# Proteome of the central region of paraffin-embedded MMTV-PyMT mouse mammary tumors with wild-type fibronectin (1 to 402 of 2817)

Mammary tumors arising in mice that carry the polyoma middle T oncogene under a mammary-specific promoter were fixed and paraffin-embedded. The central tumor region was scraped from the sections, separately from the surrounding stroma, and analysed by data-independent mass spectrometry. These mice carry normal fibronectin, whose synergy site strengthens α5β1 integrin binding to the fibronectin RGD motif.

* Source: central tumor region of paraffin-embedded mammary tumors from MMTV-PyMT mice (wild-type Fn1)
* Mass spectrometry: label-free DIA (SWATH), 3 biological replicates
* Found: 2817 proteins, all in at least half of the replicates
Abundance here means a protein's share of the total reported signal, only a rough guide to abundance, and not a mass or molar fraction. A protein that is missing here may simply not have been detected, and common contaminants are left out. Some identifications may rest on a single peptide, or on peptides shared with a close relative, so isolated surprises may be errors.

rank,gene,accession,protein name,abundance (%)
1,H4c1,P62806,Histone H4,15
2,H2az1/H2ax/H2ac21,P0C0S6,Histone H2A.Z,11
3,H3-5/H3c1/H3c2/…,P02301,Histone H3.3C,6
4,H2bc9/H2bc4/H2bc26/…,Q64478,Histone H2B type 1-H,2.7
5,H2bc22,Q8C622,Core Histone H2A/H2B/H3 domain-containing protein,1.8
6,H2ac4/H2ac6/H2ac7/…,C0HKE1,Histone H2A type 1-B,1.8
7,Hbb-b1,P02088,Hemoglobin subunit beta-1,1.2
8,Alb,P07724,Albumin,1
9,Actg1/Acta1,P63260,"Actin, cytoplasmic 2",1
10,H1-4/H1-1,P43274,Histone H1.4,0.88
11,H1-2/H1-3,P15864,Histone H1.2,0.83
12,Eef1a1,P10126,Elongation factor 1-alpha 1,0.79
13,Eno1,P17182,Alpha-enolase,0.73
14,Krt18/Krt19/Krt17,P05784,"Keratin, type I cytoskeletal 18",0.7
15,Krt19/Krt14/Krt42/…,P19001,"Keratin, type I cytoskeletal 19",0.69
16,Hbbt1,A8DUK7,Beta-globin,0.49
17,Gapdh,P16858,Glyceraldehyde-3-phosphate dehydrogenase,0.47
18,Krt8,P11679,"Keratin, type II cytoskeletal 8",0.4
19,Ppia,P17742,Peptidyl-prolyl cis-trans isomerase A,0.4
20,Rps27a,P62983,Ubiquitin-ribosomal protein eS31 fusion protein,0.38
21,Sfn/Ywhag/Ywhae/…,O70456,14-3-3 protein sigma,0.36
22,H1-5,P43276,Histone H1.5,0.34
23,Hba-a1,Q91VB8,Alpha globin 1,0.32
24,Prdx4/Prdx1,O08807,Peroxiredoxin-4,0.32
25,Hsp90ab1,P11499,Heat shock protein HSP 90-beta,0.3
26,H2ax/H2ac21,P27661,Histone H2AX,0.3
27,Hspa8,P63017,Heat shock cognate 71 kDa protein,0.26
28,Prdx1,P35700,Peroxiredoxin-1,0.26
29,Tf,Q921I1,Serotransferrin,0.26
30,Rpl27a,P14115,Large ribosomal subunit protein uL15,0.25
31,Vim,P20152,Vimentin,0.25
32,Atp5f1b,P56480,"ATP synthase F(1) complex catalytic subunit beta, mitochondrial",0.24
33,Rps18,P62270,Small ribosomal subunit protein uS13,0.24
34,Rps13,P62301,Small ribosomal subunit protein uS15,0.22
35,Ncl,P09405,Nucleolin,0.22
36,Ldha,P06151,L-lactate dehydrogenase A chain,0.21
37,Nme1,P15532,Nucleoside diphosphate kinase A,0.21
38,Rps25,P62852,Small ribosomal subunit protein eS25,0.21
39,Calr,P14211,Calreticulin,0.2
40,Rps9,Q6ZWN5,Small ribosomal subunit protein uS4,0.2
41,Hsp90aa1/Hsp90ab1,P07901,Heat shock protein HSP 90-alpha,0.2
42,Rps16,P14131,Small ribosomal subunit protein uS9,0.2
43,Hsp90b1,P08113,Endoplasmin,0.19
44,S100a6,P14069,Protein S100-A6,0.19
45,H1-0,P10922,Histone H1.0,0.19
46,Atp5f1a,Q03265,"ATP synthase F(1) complex subunit alpha, mitochondrial",0.18
47,Ppib,P24369,Peptidyl-prolyl cis-trans isomerase B,0.18
48,Hspa5,P20029,Endoplasmic reticulum chaperone BiP,0.18
49,Hspe1,Q64433,"10 kDa heat shock protein, mitochondrial",0.18
50,Rps10,P63325,Small ribosomal subunit protein eS10,0.18
51,Tkt,P40142,Transketolase,0.18
52,Pfn1,P62962,Profilin-1,0.18
53,Hspa2/Hspa1b/Hspa5/…,P17156,Heat shock-related 70 kDa protein 2,0.17
54,Hnrnpc,Q9Z204,Heterogeneous nuclear ribonucleoproteins C1/C2,0.17
55,Pkm,P52480,Pyruvate kinase PKM,0.17
56,Sfpq/Nono,Q8VIJ6,"Splicing factor, proline- and glutamine-rich",0.16
57,Rps26,P62855,Small ribosomal subunit protein eS26,0.16
58,Serpina1b/Serpina1d,P22599,Alpha-1-antitrypsin 1-2,0.16
59,P4hb,P09103,Protein disulfide-isomerase,0.16
60,Lgals7,Q9CRB1,Galectin,0.16
61,Ran,P62827,GTP-binding nuclear protein Ran,0.15
62,Gfap/Krt4/Krt8/…,P03995,Glial fibrillary acidic protein,0.15
63,Ywhag/Ywhaq/Ywhah/…,P61982,14-3-3 protein gamma,0.15
64,Rpl31,P62900,Large ribosomal subunit protein eL31,0.15
65,Rps19,Q9CZX8,Small ribosomal subunit protein eS19,0.15
66,Rps28,P62858,Small ribosomal subunit protein eS28,0.15
67,Hnrnpa2b1,O88569,Heterogeneous nuclear ribonucleoproteins A2/B1,0.14
68,Srsf2,Q62093,Serine/arginine-rich splicing factor 2,0.14
69,Tubb4b/Tubb5/Tubb2a/…,P68372,Tubulin beta-4B chain,0.14
70,Srsf3,P84104,Serine/arginine-rich splicing factor 3,0.14
71,Rps11,P62281,Small ribosomal subunit protein uS17,0.14
72,Rpl7a,P12970,Large ribosomal subunit protein eL8,0.14
73,Tubb1/Tubb4b/Tubb5/…,A2AQ07,Tubulin beta-1 chain,0.13
74,Rpl27,P61358,Large ribosomal subunit protein eL27,0.13
75,Rpsa,P14206,Small ribosomal subunit protein uS2,0.13
76,Hnrnpk,P61979,Heterogeneous nuclear ribonucleoprotein K,0.13
77,Rpl8,P62918,Large ribosomal subunit protein uL2,0.13
78,Ezr/Msn/Rdx,P26040,Ezrin,0.13
79,Hnrnpab,Q99020,Heterogeneous nuclear ribonucleoprotein A/B,0.13
80,Prdx2,Q61171,Peroxiredoxin-2,0.12
81,Rps4x,P62702,Small ribosomal subunit protein eS4,0.12
82,Macroh2a2/Macroh2a1,Q8CCK0,Core histone macro-H2A.2,0.12
83,Rpl13,P47963,Large ribosomal subunit protein eL13,0.12
84,Tuba4a/Tuba1c,P68368,Tubulin alpha-4A chain,0.12
85,Taldo1,Q93092,Transaldolase,0.12
86,Cfl1/Cfl2,P18760,Cofilin-1,0.12
87,Col1a2,Q01149,Collagen alpha-2(I) chain,0.12
88,Rpl34,Q9D1R9,Large ribosomal subunit protein eL34,0.12
89,Rpl10a,P53026,Large ribosomal subunit protein uL1,0.12
90,Mdh1,P14152,"Malate dehydrogenase, cytoplasmic",0.12
91,Srsf5/Srsf6/Srsf4,O35326,Serine/arginine-rich splicing factor 5,0.12
92,Eef1d,P57776,Elongation factor 1-delta,0.11
93,Rps2,P25444,Small ribosomal subunit protein uS5,0.11
94,Snrpd3,P62320,Small nuclear ribonucleoprotein Sm D3,0.11
95,Trap1,Q9CQN1,"Heat shock protein 75 kDa, mitochondrial",0.11
96,Pdia3,P27773,Protein disulfide-isomerase A3,0.11
97,Rps15a,P62245,Small ribosomal subunit protein uS8,0.11
98,Rpl22,P67984,Large ribosomal subunit protein eL22,0.11
99,Rpl26,P61255,Large ribosomal subunit protein uL24,0.11
100,Fau,P62862,Ubiquitin-like FUBI-ribosomal protein eS30 fusion protein,0.1
101,Eif5a,P63242,Eukaryotic translation initiation factor 5A-1,0.1
102,Aldoa,P05064,Fructose-bisphosphate aldolase A,0.1
103,Rpl24,Q8BP67,Large ribosomal subunit protein eL24,0.1
104,Rps3,P62908,Small ribosomal subunit protein uS3,0.1
105,Tpm3/Tpm1/Tpm2,P21107,Tropomyosin alpha-3 chain,0.1
106,Ywhaz,P63101,14-3-3 protein zeta/delta,0.1
107,Rps3a,P97351,Small ribosomal subunit protein eS1,0.1
108,Rpl14,Q9CR57,Large ribosomal subunit protein eL14,0.1
109,Rps6,P62754,Small ribosomal subunit protein eS6,0.1
110,Rps21,Q9CQR2,Small ribosomal subunit protein eS21,0.099
111,Rpl6,P47911,Large ribosomal subunit protein eL6,0.099
112,Eno2/Eno3,P17183,Gamma-enolase,0.097
113,Rps20,P60867,Small ribosomal subunit protein uS10,0.095
114,Snrpe,P62305,Small nuclear ribonucleoprotein E,0.094
115,Lcn2,P11672,Neutrophil gelatinase-associated lipocalin,0.094
116,Eef1b,O70251,Elongation factor 1-beta,0.094
117,Tubb5,P99024,Tubulin beta-5 chain,0.092
118,Tuba1c,P68373,Tubulin alpha-1C chain,0.092
119,Col1a1,P11087,Collagen alpha-1(I) chain,0.092
120,Tpi1,P17751,Triosephosphate isomerase,0.092
121,Rpl23a,P62751,Large ribosomal subunit protein uL23,0.091
122,Anxa5,P48036,Annexin A5,0.09
123,Rps7,P62082,Small ribosomal subunit protein eS7,0.089
124,Slc25a4/Slc25a5,P48962,ADP/ATP translocase 1,0.089
125,Hmgb1,P63158,High mobility group protein B1,0.088
126,Prdx6,O08709,Peroxiredoxin-6,0.087
127,Ywhae,P62259,14-3-3 protein epsilon,0.087
128,Hnrnpa3,Q8BG05,Heterogeneous nuclear ribonucleoprotein A3,0.086
129,Rab3d/Rab8a/Rab4a/…,P35276,Ras-related protein Rab-3D,0.086
130,Snrpb/Snrpn,P27048,Small nuclear ribonucleoprotein-associated protein B,0.086
131,Dbi,P31786,Acyl-CoA-binding protein,0.086
132,Eef2,P58252,Elongation factor 2,0.085
133,Hnrnpu,Q8VEK3,Heterogeneous nuclear ribonucleoprotein U,0.084
134,Hspb1,P14602,Heat shock protein beta-1,0.084
135,Rpl30,P62889,Large ribosomal subunit protein eL30,0.083
136,Eftud2/Eef2,O08810,116 kDa U5 small nuclear ribonucleoprotein component,0.081
137,Eif4a2/Eif4a1,P10630,Eukaryotic initiation factor 4A-II,0.079
138,Rpl35a,O55142,Large ribosomal subunit protein eL33,0.079
139,Rpl12,P35979,Large ribosomal subunit protein uL11,0.079
140,Npm1,Q61937,Nucleophosmin,0.078
141,Rpl4,Q9D8E6,Large ribosomal subunit protein uL4,0.078
142,Rps14,P62264,Small ribosomal subunit protein uS11,0.078
143,Mdh2,P08249,"Malate dehydrogenase, mitochondrial",0.077
144,Rps8,P62242,Small ribosomal subunit protein eS8,0.077
145,Arf4/Arf5,P61750,ADP-ribosylation factor 4,0.075
146,Rpl23,P62830,Large ribosomal subunit protein uL14,0.075
147,Ctsd,P18242,Cathepsin D,0.075
148,Rpl13a,P19253,Large ribosomal subunit protein uL13,0.075
149,Rpl7,P14148,Large ribosomal subunit protein uL30,0.074
150,Txn,P10639,Thioredoxin,0.072
151,Rpl35,Q6ZWV7,Large ribosomal subunit protein uL29,0.072
152,Rpl19,P84099,Large ribosomal subunit protein eL19,0.067
153,Ssr1,Q9CY50,Translocon-associated protein subunit alpha,0.067
154,Myh9,Q8VDD5,Myosin-9,0.067
155,Arhgdia,Q99PT1,Rho GDP-dissociation inhibitor 1,0.066
156,Pcbp1,P60335,Poly(rC)-binding protein 1,0.066
157,Vdac1,Q60932,Non-selective voltage-gated ion channel VDAC1,0.065
158,Acta1,P68134,"Actin, alpha skeletal muscle",0.065
159,Rpl18,P35980,Large ribosomal subunit protein eL18,0.065
160,Ube2v2,Q9D2M8,Ubiquitin-conjugating enzyme E2 variant 2,0.064
161,Apoa1,Q00623,Apolipoprotein A-I,0.064
162,Hspd1,P63038,"60 kDa heat shock protein, mitochondrial",0.064
163,Prdx5,P99029,"Peroxiredoxin-5, mitochondrial",0.064
164,Rack1,P68040,Small ribosomal subunit protein RACK1,0.062
165,Anxa3,O35639,Annexin A3,0.062
166,Rpl11,Q9CXW4,Large ribosomal subunit protein uL5,0.061
167,Tagln2,Q9WVA4,Transgelin-2,0.061
168,Krt7,Q9DCV7,"Keratin, type II cytoskeletal 7",0.061
169,Sub1,P11031,Activated RNA polymerase II transcriptional coactivator p15,0.06
170,Fbl,P35550,rRNA 2'-O-methyltransferase fibrillarin,0.059
171,Csn3,P06796,Kappa-casein,0.059
172,Pgk1,P09411,Phosphoglycerate kinase 1,0.059
173,Aldoc,P05063,Fructose-bisphosphate aldolase C,0.059
174,Rps23,P62267,Small ribosomal subunit protein uS12,0.058
175,Hnrnpd/Hnrnpdl,Q60668,Heterogeneous nuclear ribonucleoprotein D0,0.057
176,Clic1,Q9Z1Q5,Chloride intracellular channel protein 1,0.057
177,Lmna,P48678,Prelamin-A/C,0.057
178,Hmgb2/Hmgb1,P30681,High mobility group protein B2,0.056
179,Rplp0,P14869,Large ribosomal subunit protein uL10,0.056
180,Rps12,P63323,Small ribosomal subunit protein eS12,0.056
181,Eno3,P21550,Beta-enolase,0.055
182,Myl6,Q60605,Myosin light polypeptide 6,0.055
183,Rbmx,Q9WV02,"RNA-binding motif protein, X chromosome",0.055
184,Abcb6,Q9DC29,ATP-binding cassette sub-family B member 6,0.055
185,Atp5me,Q06185,"ATP synthase F(0) complex subunit e, mitochondrial",0.054
186,Fgb,Q8K0E8,Fibrinogen beta chain,0.054
187,H1-1,P43275,Histone H1.1,0.053
188,Hnrnpm,Q9D0E1,Heterogeneous nuclear ribonucleoprotein M,0.053
189,Anxa6,P14824,Annexin A6,0.053
190,Rpl10,Q6ZWV3,Large ribosomal subunit protein uL16,0.053
191,Set,Q9EQU5,Protein SET,0.053
192,Lmnb1/Lmnb2/Lmna,P14733,Lamin-B1,0.052
193,Macroh2a1,Q9QZQ8,Core histone macro-H2A.1,0.052
194,Anp32a/Anp32b,O35381,Acidic leucine-rich nuclear phosphoprotein 32 family member A,0.052
195,Serpinh1,P19324,Serpin H1,0.052
196,Thada,A8C756,tRNA (32-2'-O)-methyltransferase regulator THADA,0.052
197,Actn4/Actn1,P57780,Alpha-actinin-4,0.051
198,Cycs,P62897,"Cytochrome c, somatic",0.051
199,Arf2,Q8BSL7,ADP-ribosylation factor 2,0.051
200,Cotl1,Q9CQI6,Coactosin-like protein,0.051
201,4931406C07Rik,A0A1L1SSF8,RIKEN cDNA 4931406C07 gene,0.05
202,Rpl3,P27659,Large ribosomal subunit protein uL3,0.05
203,Atp5po,Q9DB20,"ATP synthase peripheral stalk subunit OSCP, mitochondrial",0.05
204,Nefm/Vim,P08553,Neurofilament medium polypeptide,0.05
205,Fgg,Q8VCM7,Fibrinogen gamma chain,0.049
206,Rpl21,O09167,Large ribosomal subunit protein eL21,0.049
207,Rab11b,P46638,Ras-related protein Rab-11B,0.049
208,Rpl5,P47962,Large ribosomal subunit protein uL18,0.048
209,Myl9,Q9CQ19,Myosin regulatory light polypeptide 9,0.048
210,Ddx17/Ddx5,Q501J6,Probable ATP-dependent RNA helicase DDX17,0.048
211,Psma1,Q9R1P4,Proteasome subunit alpha type-1,0.047
212,Hnrnpa1,P49312,Heterogeneous nuclear ribonucleoprotein A1,0.047
213,Ube2n,P61089,Ubiquitin-conjugating enzyme E2 N,0.047
214,Lrrc59,Q922Q8,Leucine-rich repeat-containing protein 59,0.047
215,Igfbp5,Q07079,Insulin-like growth factor-binding protein 5,0.046
216,Bgn,P28653,Biglycan,0.046
217,Myl12a,Q6ZWQ9,"Myosin, light chain 12A, regulatory, non-sarcomeric",0.046
218,Rpl17,Q9CPR4,Large ribosomal subunit protein uL22,0.046
219,Ptges3,Q9R0Q7,Prostaglandin E synthase 3,0.046
220,Dstn,Q9R0P5,Destrin,0.046
221,Syncrip,Q7TMK9,Heterogeneous nuclear ribonucleoprotein Q,0.045
222,Srsf1,Q6PDM2,Serine/arginine-rich splicing factor 1,0.045
223,Rpl15,Q9CZM2,Large ribosomal subunit protein eL15,0.045
224,Pdia6,Q922R8,Protein disulfide-isomerase A6,0.044
225,Lcp1/Pls3,Q61233,Plastin-2,0.044
226,Srsf7,Q8BL97,Serine/arginine-rich splicing factor 7,0.044
227,Pabpc1,P29341,Polyadenylate-binding protein 1,0.044
228,Pgam1,Q9DBJ1,Phosphoglycerate mutase 1,0.043
229,Sumo2,P61957,Small ubiquitin-related modifier 2,0.043
230,Hnrnph1/Hnrnpf,O35737,Heterogeneous nuclear ribonucleoprotein H,0.043
231,Rap1a,C5H0E9,small monomeric GTPase,0.043
232,Anxa2,P07356,Annexin A2,0.043
233,Rpl36,P47964,Large ribosomal subunit protein eL36,0.042
234,Anpep,P97449,Aminopeptidase N,0.042
235,Dnah7b,A0A087WPC9,"Dynein, axonemal, heavy chain 7B",0.042
236,Rbbp4/Rbbp7,Q60972,Histone-binding protein RBBP4,0.041
237,Anp32b,Q9EST5,Acidic leucine-rich nuclear phosphoprotein 32 family member B,0.041
238,Rab5c/Rab5b/Rab5a,P35278,Ras-related protein Rab-5C,0.04
239,Eif4a1,P60843,Eukaryotic initiation factor 4A-I,0.04
240,Ahcy,P50247,Adenosylhomocysteinase,0.04
241,Rps17,P63276,Small ribosomal subunit protein eS17,0.04
242,Nono,Q99K48,Non-POU domain-containing octamer-binding protein,0.039
243,Eef1g,Q9D8N0,Elongation factor 1-gamma,0.039
244,Ndufa4,Q62425,Cytochrome c oxidase subunit NDUFA4,0.039
245,Rps27/Rps27l,Q6ZWU9,Small ribosomal subunit protein eS27,0.039
246,Slc25a5,P51881,ADP/ATP translocase 2,0.039
247,Crip2,Q9DCT8,Cysteine-rich protein 2,0.039
248,Ddx39a/Ddx39b,Q8VDW0,ATP-dependent RNA helicase DDX39A,0.039
249,Rps29,P62274,Small ribosomal subunit protein uS14,0.038
250,Fus,P56959,RNA-binding protein FUS,0.038
251,Ddx5,Q61656,Probable ATP-dependent RNA helicase DDX5,0.038
252,Ahnak,E9Q616,AHNAK nucleoprotein,0.038
253,Rps15,P62843,Small ribosomal subunit protein uS19,0.038
254,Pa2g4,P50580,Proliferation-associated protein 2G4,0.037
255,Phb2,O35129,Prohibitin-2,0.037
256,Rps5,P97461,Small ribosomal subunit protein uS7,0.037
257,Msn/Rdx,P26041,Moesin,0.037
258,Pebp1,P70296,Phosphatidylethanolamine-binding protein 1,0.037
259,Txndc17,Q9CQM5,Thioredoxin domain-containing protein 17,0.037
260,H2ac21,Q64522,Histone H2A type 2-B,0.037
261,Ptbp1,P17225,Polypyrimidine tract-binding protein 1,0.036
262,Snu13,Q9D0T1,NHP2-like protein 1,0.036
263,Atp5if1,O35143,"ATPase inhibitor, mitochondrial",0.036
264,Park7,Q99LX0,Parkinson disease protein 7 homolog,0.036
265,Calu,O35887,Calumenin,0.035
266,Arpc4,P59999,Actin-related protein 2/3 complex subunit 4,0.035
267,Phb1,P67778,Prohibitin 1,0.034
268,Fth1,P09528,Ferritin heavy chain,0.034
269,Serpina1d,Q00897,Alpha-1-antitrypsin 1-4,0.034
270,Mgst1,Q91VS7,Microsomal glutathione S-transferase 1,0.034
271,Abcb9,Q9JJ59,ABC-type oligopeptide transporter ABCB9,0.034
272,Iqcf3,A0A7P0A164,IQ motif containing F3,0.034
273,Rpl18a,P62717,Large ribosomal subunit protein eL20,0.034
274,Txnl1,Q8CDN6,Thioredoxin-like protein 1,0.033
275,Clu,Q06890,Clusterin,0.033
276,Hpx,Q91X72,Hemopexin,0.033
277,Pzp,Q61838,Pregnancy zone protein,0.033
278,Fn1,P11276,Fibronectin,0.033
279,Psma7,Q9Z2U0,Proteasome subunit alpha type-7,0.033
280,Sarnp,Q9D1J3,SAP domain-containing ribonucleoprotein,0.033
281,Rps24,P62849,Small ribosomal subunit protein eS24,0.032
282,Rab1b,Q9D1G1,Ras-related protein Rab-1B,0.032
283,Adgb,G3UZ78,Androglobin,0.032
284,Calm3,P0DP28,Calmodulin-3,0.031
285,Postn,Q62009,Periostin,0.031
286,Nucks1,Q80XU3,Nuclear ubiquitous casein and cyclin-dependent kinase substrate 1,0.031
287,Eif4b,Q8BGD9,Eukaryotic translation initiation factor 4B,0.031
288,Rac3/Rac1/Rac2,P60764,Ras-related C3 botulinum toxin substrate 3,0.031
289,Pcbp2,Q61990,Poly(rC)-binding protein 2,0.031
290,Lgals1,P16045,Galectin-1,0.03
291,Uba1,Q02053,Ubiquitin-like modifier-activating enzyme 1,0.03
292,Got2,P05202,"Aspartate aminotransferase, mitochondrial",0.03
293,Isg15,Q64339,Ubiquitin-like protein ISG15,0.03
294,Dlst,Q9D2G2,"Dihydrolipoyllysine-residue succinyltransferase component of 2-oxoglutarate dehydrogenase complex, mitochondrial",0.03
295,Mink1,Q9JM52,Misshapen-like kinase 1,0.03
296,Folr1,P35846,Folate receptor alpha,0.03
297,Lyn,P25911,Tyrosine-protein kinase Lyn,0.03
298,Fga,E9PV24,Fibrinogen alpha chain,0.029
299,Pgd,Q9DCD0,"6-phosphogluconate dehydrogenase, decarboxylating",0.029
300,Vcp,Q01853,Transitional endoplasmic reticulum ATPase,0.029
301,Mif,P34884,Macrophage migration inhibitory factor,0.029
302,Uqcr10,Q8R1I1,Cytochrome b-c1 complex subunit 9,0.029
303,Rplp1,P47955,Large ribosomal subunit protein P1,0.029
304,Snrnp70,Q62376,U1 small nuclear ribonucleoprotein 70 kDa,0.029
305,Aldh2,P47738,"Aldehyde dehydrogenase, mitochondrial",0.029
306,Snrpd1,P62315,Small nuclear ribonucleoprotein Sm D1,0.029
307,Cap1,P40124,Adenylyl cyclase-associated protein 1,0.028
308,Lamp2,P17047,Lysosome-associated membrane glycoprotein 2,0.028
309,Gng12,Q9DAS9,Guanine nucleotide-binding protein G(I)/G(S)/G(O) subunit gamma-12,0.028
310,Elavl1,P70372,ELAV-like protein 1,0.028
311,Rab6a,P35279,Ras-related protein Rab-6A,0.028
312,Psmb2,Q9R1P3,Proteasome subunit beta type-2,0.028
313,Psme1,P97371,Proteasome activator complex subunit 1,0.028
314,Ssb,P32067,Lupus La protein homolog,0.028
315,Rhoc/Rhoa,Q62159,Rho-related GTP-binding protein RhoC,0.028
316,Tpm4,Q6IRU2,Tropomyosin alpha-4 chain,0.028
317,Rbp1,Q00915,Retinol-binding protein 1,0.028
318,Rpl28,P41105,Large ribosomal subunit protein eL28,0.028
319,Atp5mf,P56135,"ATP synthase F(0) complex subunit f, mitochondrial",0.028
320,Tmpo,Q61029,"Lamina-associated polypeptide 2, isoforms beta/delta/epsilon/gamma",0.028
321,Hadh,Q61425,"Hydroxyacyl-coenzyme A dehydrogenase, mitochondrial",0.027
322,Atp5f1d,Q9D3D9,"ATP synthase F(1) complex subunit delta, mitochondrial",0.027
323,Gnb1/Gnb2,P62874,Guanine nucleotide-binding protein G(I)/G(S)/G(T) subunit beta-1,0.027
324,Atp5pd,Q9DCX2,"ATP synthase peripheral stalk subunit d, mitochondrial",0.027
325,Psma4,Q9R1P0,Proteasome subunit alpha type-4,0.027
326,Cox6c,Q9CPQ1,Cytochrome c oxidase subunit 6C,0.027
327,Vdac2,Q60930,Non-selective voltage-gated ion channel VDAC2,0.027
328,Flna,Q8BTM8,Filamin-A,0.027
329,H2-Q10/H2-K1,P01898,"H-2 class I histocompatibility antigen, Q10 alpha chain",0.027
330,Eml6,Q5SQM0,Echinoderm microtubule-associated protein-like 6,0.027
331,Arpc5,Q9CPW4,Actin-related protein 2/3 complex subunit 5,0.027
332,Ganab,Q8BHN3,Neutral alpha-glucosidase AB,0.027
333,Ass1,P16460,Argininosuccinate synthase,0.027
334,Ssr4,Q62186,Translocon-associated protein subunit delta,0.026
335,Prune2,Q52KR3,Protein prune homolog 2,0.026
336,Cmpk1,Q9DBP5,UMP-CMP kinase,0.026
337,Mtco2,P00405,Cytochrome c oxidase subunit 2,0.026
338,Txndc12,Q9CQU0,Thioredoxin domain-containing protein 12,0.026
339,Nucb2,P81117,Nucleobindin-2,0.026
340,Nsfl1c,Q9CZ44,NSFL1 cofactor p47,0.025
341,Ttr,P07309,Transthyretin,0.025
342,Sod1,P08228,Superoxide dismutase [Cu-Zn],0.025
343,Rcc2,Q8BK67,Protein RCC2,0.025
344,Glo1,Q9CPU0,Lactoylglutathione lyase,0.025
345,Pgp,Q8CHP8,Glycerol-3-phosphate phosphatase,0.025
346,Rab1a,P62821,Ras-related protein Rab-1A,0.025
347,Hnrnpf,Q9Z2X1,Heterogeneous nuclear ribonucleoprotein F,0.025
348,Pdia4,P08003,Protein disulfide-isomerase A4,0.025
349,Snrpa/Snrpb2,Q62189,U1 small nuclear ribonucleoprotein A,0.025
350,Gdi1/Gdi2,P50396,Rab GDP dissociation inhibitor alpha,0.025
351,Nme2,Q01768,Nucleoside diphosphate kinase B,0.025
352,Cdh1,P09803,Cadherin-1,0.024
353,Erp29,P57759,Endoplasmic reticulum resident protein 29,0.024
354,Hspa1b,P17879,Heat shock 70 kDa protein 1B,0.024
355,Cs,Q9CZU6,"Citrate synthase, mitochondrial",0.024
356,Ddost,O54734,Dolichyl-diphosphooligosaccharide--protein glycosyltransferase 48 kDa subunit,0.024
357,Hnrnpl,Q8R081,Heterogeneous nuclear ribonucleoprotein L,0.024
358,Hspa9,P38647,"Stress-70 protein, mitochondrial",0.024
359,Naca,P70670,"Nascent polypeptide-associated complex subunit alpha, muscle-specific form",0.024
360,Atp5mg,Q9CPQ8,"ATP synthase F(0) complex subunit g, mitochondrial",0.024
361,Canx,P35564,Calnexin,0.024
362,Atp5f1c,Q91VR2,"ATP synthase F(1) complex subunit gamma, mitochondrial",0.024
363,Psmb4,P99026,Proteasome subunit beta type-4,0.024
364,Gstp1,P19157,Glutathione S-transferase P 1,0.023
365,Alyref,O08583,THO complex subunit 4,0.023
366,Aldh1a1/Aldh2,P24549,Aldehyde dehydrogenase 1A1,0.023
367,Rpl38,Q9JJI8,Large ribosomal subunit protein eL38,0.023
368,Idh1/Idh2,O88844,Isocitrate dehydrogenase [NADP] cytoplasmic,0.023
369,Hint1,P70349,Adenosine 5'-monophosphoramidase HINT1,0.023
370,Tpt1,P63028,Translationally-controlled tumor protein,0.023
371,Fabp5,Q05816,Fatty acid-binding protein 5,0.023
372,Stmn1/Stmn2,P54227,Stathmin,0.023
373,Uqcrb,Q9D855,Cytochrome b-c1 complex subunit 7,0.022
374,Cp,Q61147,Ceruloplasmin,0.022
375,Raly,Q64012,RNA-binding protein Raly,0.022
376,Flnb/Flna/Flnc,Q80X90,Filamin-B,0.022
377,Hyou1,Q9JKR6,Hypoxia up-regulated protein 1,0.022
378,Uqcrq,Q9CQ69,Cytochrome b-c1 complex subunit 8,0.022
379,Kng1,O08677,Kininogen-1,0.022
380,Psmb3,Q9R1P1,Proteasome subunit beta type-3,0.022
381,Nans,Q99J77,N-acetylneuraminate-9-phosphate synthase,0.022
382,Khsrp,Q3U0V1,Far upstream element-binding protein 2,0.022
383,Rpl29,P47915,Large ribosomal subunit protein eL29,0.022
384,Arpc3,Q9JM76,Actin-related protein 2/3 complex subunit 3,0.022
385,Capza1/Capza2,P47753,F-actin-capping protein subunit alpha-1,0.022
386,Gsto1,O09131,Glutathione S-transferase omega-1,0.022
387,Rab35,Q6PHN9,Ras-related protein Rab-35,0.022
388,Psmb1,O09061,Proteasome subunit beta type-1,0.021
389,Snd1,Q78PY7,Staphylococcal nuclease domain-containing protein 1,0.021
390,Rsu1,Q01730,Ras suppressor protein 1,0.021
391,Col6a3,A0A087WS16,"Collagen, type VI, alpha 3",0.021
392,Cmas,Q99KK2,N-acylneuraminate cytidylyltransferase,0.021
393,Myl1,P05977,"Myosin light chain 1/3, skeletal muscle isoform",0.021
394,Lum,P51885,Lumican,0.021
395,Spata31e5,B9EKN1,"Gene model 597, (NCBI)",0.021
396,Snx3,O70492,Sorting nexin-3,0.021
397,Sec11a,Q9R0P6,Signal peptidase complex catalytic subunit SEC11A,0.021
398,Rpl36a,P83882,Large ribosomal subunit protein eL42,0.021
399,Col12a1,Q60847,Collagen alpha-1(XII) chain,0.021
400,Lsm3,P62311,U6 snRNA-associated Sm-like protein LSm3,0.021
401,Acot7,Q91V12,Cytosolic acyl coenzyme A thioester hydrolase,0.021
402,C3,P01027,Complement C3,0.021

Core histones lead the list, as expected for a densely cellular tumor extracted from fixed tissue. The luminal epithelial keratins 8, 18 and 19 rank high, consistent with the luminal-type tumors this model produces. Hemoglobin, albumin and serotransferrin show that blood and plasma are part of the sample.